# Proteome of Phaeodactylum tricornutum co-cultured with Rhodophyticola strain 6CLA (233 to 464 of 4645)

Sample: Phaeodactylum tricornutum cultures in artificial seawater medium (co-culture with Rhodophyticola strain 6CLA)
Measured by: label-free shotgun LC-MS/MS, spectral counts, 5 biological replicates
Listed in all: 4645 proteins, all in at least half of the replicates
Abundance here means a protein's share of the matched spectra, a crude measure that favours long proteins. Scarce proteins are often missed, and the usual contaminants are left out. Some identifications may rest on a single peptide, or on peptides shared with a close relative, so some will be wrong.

233. 2746671023 (Ga0206392_3275 chaperonin GroEL [uncultured Rhodobacteriaceae sp. PT6CLA])  0.079%
234. Phatr3_J28694.p1 (Predicted protein {ECO:0000313)  0.079%
235. Phatr3_J42434.p1 (Predicted protein {ECO:0000313)  0.078%
236. LHCR11 (Protein fucoxanthin chl a/c protein {ECO:0000313)  0.078%
237. PTPEPCK (Phosphoenolpyruvate carboxykinase {ECO:0000313)  0.078%
238. Phatr3_draftJ1648.p1 (Predicted protein {ECO:0000313)  0.078%
239. Phatr3_J14529.p1 (Predicted protein {ECO:0000313)  0.078%
240. Phatr3_J44603.p1 (Predicted protein {ECO:0000313)  0.078%
241. Phatr3_J12732.p1 (Predicted protein {ECO:0000313)  0.077%
242. Phatr3_J30660.p1 (Predicted protein {ECO:0000313)  0.077%
243. Phatr3_J54983.p1 (Nitrate reductase {ECO:0000256)  0.077%
244. PTAP1/2BETA (Predicted protein {ECO:0000313)  0.077%
245. HEMC (Hydroxymethylbilane synthase {ECO:0000313)  0.076%
246. Phatr3_J48909.p1 (Predicted protein {ECO:0000313)  0.076%
247. Phatr3_J26921.p1 (Beta chain succinyl-coa synthetase synthetase {ECO:0000313)  0.076%
248. Phatr3_J18202.p1  0.076%
249. Phatr3_EG02265.p1 (Predicted protein {ECO:0000313)  0.076%
250. Phatr3_draftJ1626.p1 (Predicted protein {ECO:0000313)  0.076%
251. Phatr3_J10209.p1  0.076%
252. Phatr3_J49618.p1 (Predicted protein {ECO:0000313)  0.075%
253. PSBU (Photosystem II 12 kDa extrinsic protein, chloroplastic)  0.075%
254. Phatr3_EG01164.p1  0.075%
255. UGDH1 (UDP-glucose 6-dehydrogenase {ECO:0000256)  0.075%
256. Phatr3_J25743.p1 (Predicted protein {ECO:0000313)  0.075%
257. Phatr3_J26176.p1 (Predicted protein {ECO:0000313)  0.075%
258. PK3 (Pyruvate kinase {ECO:0000256)  0.075%
259. Phatr3_EG02167.p1 (Predicted protein {ECO:0000313)  0.075%
260. Phatr3_J23658.p1 (Flavodoxin {ECO:0000313)  0.074%
261. Phatr3_J50886.p1 (Predicted protein {ECO:0000313)  0.074%
262. Phatr3_J29758.p1 (Predicted protein {ECO:0000313)  0.074%
263. Phatr3_J17671.p1 (Predicted protein {ECO:0000313)  0.074%
264. ARF1 (Predicted protein {ECO:0000313)  0.074%
265. Phatr3_J37959.p1 (Predicted protein {ECO:0000313)  0.073%
266. MASP1 (Mucin-associated surface protein {ECO:0000313)  0.073%
267. Phatr3_J46098.p1 (Predicted protein {ECO:0000313)  0.073%
268. LHCX3 (Protein fucoxanthin chlorophyll a/c protein {ECO:0000313)  0.073%
269. Phatr3_J18337.p1 (Asparagine synthetase {ECO:0000256)  0.072%
270. Phatr3_J17545.p1 (40S ribosomal protein S3a {ECO:0000256)  0.072%
271. Phatr3_J47943.p1 (Predicted protein {ECO:0000313)  0.072%
272. psbV (Photosystem II extrinsic protein V)  0.072%
273. LHCR6 (Protein fucoxanthin chlorophyll a/c protein {ECO:0000313)  0.072%
274. Phatr3_J27166.p1 (Predicted protein {ECO:0000313)  0.072%
275. Phatr3_J49053.p1 (Predicted protein {ECO:0000313)  0.072%
276. Phatr3_J12989.p1 (Predicted protein {ECO:0000313)  0.072%
277. Phatr3_J35240.p1 (Predicted protein {ECO:0000313)  0.072%
278. PDS1 (Phytoene dehydrogenase {ECO:0000313)  0.072%
279. Phatr3_J26975.p1 (Eukaryotic translation initiation factor 3 subunit B {ECO:0000256)  0.072%
280. Phatr3_J46281.p1 (Predicted protein {ECO:0000313)  0.072%
281. Phatr3_J522.p1  0.071%
282. Phatr3_J29824.p1 (Predicted protein {ECO:0000313)  0.071%
283. Phatr3_J17862.p1 (Predicted protein {ECO:0000313)  0.071%
284. LHCF16 (Protein fucoxanthin chlorophyll a/c protein {ECO:0000313)  0.071%
285. Phatr3_J31433.p1 (Predicted protein {ECO:0000313)  0.071%
286. Phatr3_J46937.p1 (Predicted protein {ECO:0000313)  0.071%
287. Phatr3_J41686.p1 (Predicted protein {ECO:0000313)  0.071%
288. HSP70_2 (Predicted protein {ECO:0000313)  0.071%
289. YP_874361.1 (photosystem I protein F (chloroplast))  0.07%
290. LHCR1 (Protein fucoxanthin chlorophyll a/c protein {ECO:0000313)  0.07%
291. 2746668786 (Ga0206392_1038 L-glutamine synthetase [uncultured Rhodobacteriaceae sp. PT6CLA])  0.07%
292. Phatr3_J11673.p1 (Predicted protein {ECO:0000313)  0.07%
293. Phatr3_J9078.p1 (Predicted protein {ECO:0000313)  0.07%
294. Phatr3_J47811.p1 (Predicted protein {ECO:0000313)  0.069%
295. CHK2 (Predicted protein {ECO:0000313)  0.069%
296. Phatr3_J48411.p1 (Predicted protein {ECO:0000313)  0.069%
297. FBA4 (Cytosolic aldolase {ECO:0000313)  0.069%
298. Phatr3_J31906.p1 (Aldehyde dehydrogenase {ECO:0000313)  0.069%
299. Phatr3_J31919.p1 (Predicted protein {ECO:0000313)  0.069%
300. Phatr3_EG02242.p1 (Predicted protein {ECO:0000313)  0.069%
301. Phatr3_J13895.p1 (Predicted protein {ECO:0000313)  0.068%
302. Phatr3_J23547.p1 (Predicted protein {ECO:0000313)  0.068%
303. Phatr3_EG02164.p1  0.068%
304. Phatr3_J13877.p1 (Fucoxanthin chlorophyll a/c protein, deviant {ECO:0000313)  0.068%
305. Phatr3_J47905.p1 (Predicted protein {ECO:0000313)  0.068%
306. Phatr3_J37341.p1 (Carboxy-lyase {ECO:0000313)  0.068%
307. SQD1 (UDP-sulfoquinovose synthase, plastid {ECO:0000313)  0.067%
308. RAB11 (Predicted protein {ECO:0000313)  0.067%
309. HEME_2 (Uroporphyrinogen decarboxylase {ECO:0000256)  0.067%
310. Phatr3_J17487.p1 (Oxidoreductase {ECO:0000313)  0.067%
311. RPE (Ribulose-phosphate 3-epimerase {ECO:0000256)  0.067%
312. Phatr3_J13358.p1 (Cytochrome b6-f complex iron-sulfur subunit {ECO:0000256)  0.067%
313. Phatr3_J50049.p1 (Predicted protein {ECO:0000313)  0.067%
314. Phatr3_J21116.p1 (Predicted protein {ECO:0000313)  0.067%
315. LHCF15 (Protein fucoxanthin chlorophyll a/c protein {ECO:0000313)  0.067%
316. Phatr3_EG00330.p1  0.067%
317. Phatr3_J24886.p1 (Predicted protein {ECO:0000313)  0.066%
318. LHCF13 (Protein fucoxanthin chlorophyll a/c protein {ECO:0000313)  0.066%
319. Phatr3_J42282.p1 (Predicted protein {ECO:0000313)  0.066%
320. YP_874394.1 (photosystem I ferredoxin-binding protein (chloroplast))  0.066%
321. Phatr3_J28794.p1  0.066%
322. Phatr3_EG02599.p1 (Predicted protein {ECO:0000313)  0.066%
323. Phatr3_J42051.p1 (Predicted protein {ECO:0000313)  0.066%
324. Phatr3_J40430.p1 (Dihydrolipoamide succinyltransferase {ECO:0000313)  0.065%
325. rps2 (Small ribosomal subunit protein uS2c)  0.065%
326. Phatr3_J37658.p1 (Predicted protein {ECO:0000313)  0.065%
327. Phatr3_J49601.p1 (Alanine glyoxylate aminotransferase {ECO:0000313)  0.065%
328. Phatr3_J28222.p1 (Transaldolase {ECO:0000256)  0.065%
329. AP1ALPHA (Predicted protein {ECO:0000313)  0.065%
330. AROA (3-deoxy-7-phosphoheptulonate synthase {ECO:0000313)  0.065%
331. Phatr3_EG01869.p1  0.065%
332. Phatr3_J8269.p1 (Predicted protein {ECO:0000313)  0.065%
333. Phatr3_J46547.p1 (Predicted protein {ECO:0000313)  0.064%
334. Phatr3_J18524.p1  0.064%
335. Phatr3_J26173.p1 (Predicted protein {ECO:0000313)  0.064%
336. Phatr3_J43944.p1 (Predicted protein {ECO:0000313)  0.064%
337. Phatr3_J8270.p1 (Predicted protein {ECO:0000313)  0.064%
338. Phatr3_J27039.p1 (Predicted protein {ECO:0000313)  0.064%
339. Phatr3_J44393.p1 (Predicted protein {ECO:0000313)  0.064%
340. Phatr3_EG02389.p1 (Predicted protein {ECO:0000313)  0.064%
341. Phatr3_J41702.p1 (Predicted protein {ECO:0000313)  0.063%
342. Phatr3_J24238.p1 (Carbamate kinase {ECO:0000256)  0.063%
343. GSR_2 (Glutathione reductase {ECO:0000313)  0.063%
344. Phatr3_J48822.p1 (Predicted protein {ECO:0000313)  0.063%
345. ACS3 (Long chain acyl-CoA synthetase {ECO:0000313)  0.063%
346. MPDC (MPDC mevalonate diphosphate decarboxylase {ECO:0000313)  0.063%
347. Phatr3_J44596.p1 (Predicted protein {ECO:0000313)  0.063%
348. GLURS_2 (Glutamyl-trna synthase {ECO:0000313)  0.063%
349. Phatr3_J26515.p1 (Predicted protein {ECO:0000313)  0.063%
350. Phatr3_J45679.p1 (Predicted protein {ECO:0000313)  0.062%
351. Phatr3_EG02180.p1 (Predicted protein {ECO:0000313)  0.062%
352. Phatr3_J50525.p1 (Predicted protein {ECO:0000313)  0.062%
353. SECA (Protein translocase subunit SecA {ECO:0000256)  0.062%
354. Phatr3_J43169.p1 (Predicted protein {ECO:0000313)  0.062%
355. RAB1A (Predicted protein {ECO:0000313)  0.061%
356. Phatr3_J13396.p1 (Predicted protein {ECO:0000313)  0.061%
357. psbD (Photosystem II D2 protein)  0.061%
358. Phatr3_J23164.p1 (Predicted protein {ECO:0000313)  0.061%
359. Phatr3_J47027.p1 (Eukaryotic translation initiation factor 3 subunit M {ECO:0000256)  0.061%
360. LHCR14 (Protein fucoxanthin chlorophyll a/c protein {ECO:0000313)  0.061%
361. PK1-2 (Pyruvate kinase {ECO:0000256)  0.061%
362. Phatr3_J47657.p1 (Predicted protein {ECO:0000313)  0.061%
363. Phatr3_J47152.p1 (Predicted protein {ECO:0000313)  0.061%
364. Phatr3_J29174.p1 (Importin subunit alpha {ECO:0000256)  0.06%
365. COPBETA (Coatomer subunit beta {ECO:0000256)  0.06%
366. Phatr3_J54731.p1  0.06%
367. Phatr3_EG02298.p1  0.06%
368. Phatr3_J26970.p1 (Predicted protein {ECO:0000313)  0.06%
369. Phatr3_J40880.p1 (Agmatinase {ECO:0000313)  0.06%
370. LHCR10 (Protein fucoxanthin chlorophyll a/c protein {ECO:0000313)  0.06%
371. AAT_2 (Aspartate aminotransferase {ECO:0000256)  0.06%
372. Phatr3_J54197.p1 (Predicted protein {ECO:0000313)  0.06%
373. Phatr3_J19901.p1 (Predicted protein {ECO:0000313)  0.06%
374. Phatr3_J13424.p1 (Predicted protein {ECO:0000313)  0.059%
375. Phatr3_J42590.p1 (Predicted protein {ECO:0000313)  0.059%
376. Phatr3_J13088.p1 (Predicted protein {ECO:0000313)  0.059%
377. YP_874420.1 (iron-sulfur cluster formation ABC transporter ATP-binding subunit (chloroplast))  0.059%
378. Phatr3_J50500.p1 (Predicted protein {ECO:0000313)  0.059%
379. Phatr3_EG02641.p1 (Predicted protein {ECO:0000313)  0.059%
380. Phatr3_J46248.p1 (Predicted protein {ECO:0000313)  0.059%
381. Phatr3_J47922.p1 (Predicted protein {ECO:0000313)  0.059%
382. Phatr3_J10757.p1 (Predicted protein {ECO:0000313)  0.059%
383. Phatr3_J49964.p1 (Predicted protein {ECO:0000313)  0.059%
384. CLPP (ATP-dependent Clp protease proteolytic subunit {ECO:0000256)  0.059%
385. Phatr3_J15211.p1 (Predicted protein {ECO:0000313)  0.058%
386. YP_874442.1 (hypothetical protein PhtrCp085 (chloroplast))  0.058%
387. UBI3 (Ubiquitin extension protein 3 {ECO:0000313)  0.058%
388. Phatr3_J29736.p1 (Predicted protein {ECO:0000313)  0.058%
389. Phatr3_J44054.p1 (Predicted protein {ECO:0000313)  0.058%
390. Phatr3_J44510.p1 (Predicted protein {ECO:0000313)  0.058%
391. FABD (Malonyl-CoA:ACP transacylase {ECO:0000313)  0.058%
392. Phatr3_J21030.p1 (Predicted protein {ECO:0000313)  0.058%
393. Phatr3_EG02660.p1 (Predicted protein {ECO:0000313)  0.058%
394. Phatr3_EG02464.p1 (Predicted protein {ECO:0000313)  0.058%
395. ACL (Atp-citrate synthase {ECO:0000313)  0.057%
396. PYC1 (Precursor of carboxylase pyruvate carboxylase {ECO:0000313)  0.057%
397. Phatr3_J12799.p1 (Prohibitin-like protein {ECO:0000313)  0.057%
398. Phatr3_J12620.p1 (Predicted protein {ECO:0000313)  0.057%
399. Phatr3_EG01923.p1 (Lysine--tRNA ligase {ECO:0000256)  0.057%
400. Phatr3_J34010.p1 (Predicted protein {ECO:0000313)  0.057%
401. Phatr3_J13682.p1 (Predicted protein {ECO:0000313)  0.057%
402. Phatr3_J24161.p1 (Predicted protein {ECO:0000313)  0.056%
403. Phatr3_J47192.p1 (Predicted protein {ECO:0000313)  0.056%
404. DHLTA_1 (Dihydrolipoamide acetyltransferase {ECO:0000313)  0.056%
405. Phatr3_J48094.p1 (Predicted protein {ECO:0000313)  0.056%
406. Phatr3_J25375.p1 (Predicted protein {ECO:0000313)  0.056%
407. Phatr3_J11174.p1 (Predicted protein {ECO:0000313)  0.056%
408. Phatr3_J45811.p1 (Predicted protein {ECO:0000313)  0.056%
409. CRTISO5 (CRTISO5 carotenoid isomerase 5,phytoene dehydrogenase-related protein {ECO:0000313)  0.056%
410. Phatr3_EG01940.p1 (Predicted protein {ECO:0000313)  0.055%
411. Phatr3_J17198.p1 (Predicted protein {ECO:0000313)  0.055%
412. Phatr3_J47612.p1 (Predicted protein {ECO:0000313)  0.055%
413. Phatr3_J47103.p1 (Predicted protein {ECO:0000313)  0.055%
414. Phatr3_J22774.p1 (Predicted protein {ECO:0000313)  0.055%
415. HELICASE_5 (Predicted protein {ECO:0000313)  0.055%
416. SUFD (FeS assembly protein suf {ECO:0000313)  0.055%
417. Phatr3_EG02314.p1 (Predicted protein {ECO:0000313)  0.055%
418. Phatr3_J46133.p1 (Predicted protein {ECO:0000313)  0.055%
419. Phatr3_EG02527.p1 (Predicted protein {ECO:0000313)  0.055%
420. ZEP3 (Zeaxanthin epoxidase {ECO:0000313)  0.055%
421. Phatr3_J48938.p1 (Predicted protein {ECO:0000313)  0.055%
422. Phatr3_J43835.p1 (Predicted protein {ECO:0000313)  0.055%
423. Phatr3_J44924.p1 (Predicted protein {ECO:0000313)  0.055%
424. Phatr3_J45591.p1 (Predicted protein {ECO:0000313)  0.054%
425. Phatr3_EG02248.p1 (Predicted protein {ECO:0000313)  0.054%
426. Phatr3_J33017.p1 (Predicted protein {ECO:0000313)  0.054%
427. Phatr3_J16962.p1 (Predicted protein {ECO:0000313)  0.054%
428. HUBA1 (Ubiquitin-activating enzyme E1, protein 2 {ECO:0000313)  0.054%
429. Phatr3_J44639.p1 (Predicted protein {ECO:0000313)  0.054%
430. LHCF5 (Fucoxanthin-chlorophyll a-c binding protein E, chloroplastic)  0.054%
431. Phatr3_EG02578.p1 (Predicted protein {ECO:0000313)  0.054%
432. psaL (Photosystem I reaction center subunit XI)  0.053%
433. OAT (Ornithine aminotransferase {ECO:0000313)  0.053%
434. PK5 (Pyruvate kinase {ECO:0000256)  0.053%
435. Phatr3_draftJ1023.p1 (Predicted protein {ECO:0000313)  0.053%
436. FABG (3-oxoacyl-)  0.053%
437. Phatr3_EG02404.p1 (Predicted protein {ECO:0000313)  0.053%
438. Phatr3_J44547.p1 (Predicted protein {ECO:0000313)  0.053%
439. Phatr3_EG02402.p1 (Predicted protein {ECO:0000313)  0.053%
440. KCT3 (Beta-ketoacyl-CoA thiolase {ECO:0000313)  0.053%
441. FCPB (Fucoxanthin-chlorophyll a-c binding protein B, chloroplastic)  0.053%
442. Phatr3_J17238.p1 (Anthranilate synthase {ECO:0000313)  0.053%
443. LHCR13 (Protein fucoxanthin chlorophyll a/c protein {ECO:0000313)  0.052%
444. H2A-3A (Histone H2A {ECO:0000256)  0.052%
445. Phatr3_J43725.p1 (Predicted protein {ECO:0000313)  0.052%
446. Phatr3_EG01883.p1  0.052%
447. atpD (ATP synthase subunit delta, chloroplastic)  0.052%
448. Phatr3_J18087.p1 (Adenylosuccinate lyase {ECO:0000256)  0.052%
449. Phatr3_J50019.p1 (Predicted protein {ECO:0000313)  0.052%
450. Phatr3_J40933.p1 (ATP-dependent Clp protease proteolytic subunit {ECO:0000256)  0.052%
451. Phatr3_J2819.p1 (Predicted protein {ECO:0000313)  0.052%
452. Phatr3_J31073.p1 (Predicted protein {ECO:0000313)  0.052%
453. Phatr3_EG02121.p1  0.052%
454. NDK1 (Nucleoside diphosphate kinase {ECO:0000256)  0.052%
455. 2746669345 (Ga0206392_1597 peptide/nickel transport system substrate-binding protein [uncultured Rhodobacteriaceae sp. PT6CLA])  0.052%
456. Phatr3_EG02057.p1 (Predicted protein {ECO:0000313)  0.051%
457. Phatr3_J12411.p1 (Peptidyl-prolyl cis-trans isomerase {ECO:0000256)  0.051%
458. Phatr3_J43152.p1 (Peptidyl-prolyl cis-trans isomerase {ECO:0000256)  0.051%
459. LHCR3 (Protein fucoxanthin chlorophyll a/c protein {ECO:0000313)  0.051%
460. Phatr3_J15844.p1 (Predicted protein {ECO:0000313)  0.051%
461. rps3 (Small ribosomal subunit protein uS3c)  0.051%
462. Phatr3_J49634.p1 (Predicted protein {ECO:0000313)  0.051%
463. Phatr3_EG02226.p1 (Predicted protein {ECO:0000313)  0.051%
464. Phatr3_J45580.p1 (Coronin {ECO:0000256)  0.051%